# Alpha-chitin versus glucose as carbon source: Andreprevotia ripae plate secretome at 7 days

Andreprevotia ripae, a Gram-negative chitin degrader isolated from an anthill, was grown for 7 days on M9 minimal agarose plates with either 1% alpha-chitin or 1% glucose as the only carbon source. Proteins were collected below a filter membrane that kept the cells on the upper surface. Crystalline chitin must be broken down outside the cell by secreted chitinases and related enzymes before the bacterium can take it up.

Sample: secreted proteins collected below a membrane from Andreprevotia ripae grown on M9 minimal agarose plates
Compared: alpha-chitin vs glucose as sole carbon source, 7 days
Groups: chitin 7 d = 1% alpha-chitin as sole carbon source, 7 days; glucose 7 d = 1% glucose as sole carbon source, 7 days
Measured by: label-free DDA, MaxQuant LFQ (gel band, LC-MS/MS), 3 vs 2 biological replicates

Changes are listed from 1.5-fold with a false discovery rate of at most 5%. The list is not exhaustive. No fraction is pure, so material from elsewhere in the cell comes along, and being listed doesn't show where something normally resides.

Of 527 proteins compared, 33 were higher and none lower in “chitin 7 d” than in “glucose 7 d”.

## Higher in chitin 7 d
id,protein name,factor
IGB42_04172,Carbohydrate binding domain protein,720-fold
IGB42_00282,GlcNAc-binding protein A precursor,430-fold
IGB42_00475,Glycosyl hydrolase family 10,280-fold
IGB42_03109,Neisseria PilC protein,250-fold
IGB42_01442,Chitinase A1 precursor,210-fold
IGB42_02427,Chitinase C precursor,190-fold
IGB42_03657,Iron-regulated protein A precursor,180-fold
IGB42_00616,Chitinase C precursor,160-fold
IGB42_00611,Chitinase D precursor,130-fold
IGB42_02746,Chitinase A1 precursor,110-fold
IGB42_00614,Exochitinase 1 precursor,90-fold
IGB42_00136,Chitinase A1 precursor,66-fold
IGB42_00846,Chitinase class I,62-fold
IGB42_03592,hypothetical protein,58-fold
IGB42_01679,Chitodextrinase precursor,50-fold
IGB42_00612,Chitinase D precursor,43-fold
IGB42_00501,N-acetylneuraminate epimerase,41-fold
IGB42_02139,Glucose / Sorbosone dehydrogenase,23-fold
IGB42_02523,sn-glycerol-3-phosphate-binding periplasmic protein UgpB precursor,14-fold

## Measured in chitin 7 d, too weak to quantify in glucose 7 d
id,protein,replicates detected
IGB42_03148,putative bifunctional chitinase/lysozyme precursor,3/3
IGB42_00165,Chitinase class I,3/3
IGB42_04176,D-allose-binding periplasmic protein precursor,3/3
IGB42_00670,Arabinose 5-phosphate isomerase KdsD,3/3
IGB42_01819,Chitosanase precursor,3/3
IGB42_03755,hypothetical protein,3/3
IGB42_01743,Chitodextrinase precursor,3/3
IGB42_03468,Kelch motif protein,3/3
IGB42_02814,Flagellar hook-associated protein 3,3/3
IGB42_03652,Membrane-bound lytic murein transglycosylase C precursor,3/3
IGB42_02036,Chitodextrinase precursor,3/3
IGB42_03011,Chitinase A precursor,3/3
IGB42_00302,Carbohydrate binding domain protein,3/3
IGB42_01920,hypothetical protein,3/3

The proteins higher on chitin are dominated by GH18 and GH19 chitinases, chitodextrinases, a chitosanase, a GlcNAc-binding protein and carbohydrate-binding-module proteins of unknown function. Several of these chitinases are encoded by adjacent genes (IGB42_00611, 00612, 00614, 00616). The very large fold changes arise because these proteins are barely detected on glucose.